TG 19:1_18:1_20:1

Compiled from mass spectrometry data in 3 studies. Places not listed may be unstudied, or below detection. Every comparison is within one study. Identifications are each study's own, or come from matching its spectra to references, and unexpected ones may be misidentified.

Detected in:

bone (Homo sapiens) — 1 study
MIA PaCa-2 cells (Homo sapiens) — 1 study

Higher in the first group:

3 days after induction of differentiation vs preadipocytes [primary human subcutaneous white preadipocytes expanded in culture and differentiated into adipocytes]: 4.5x (n=3)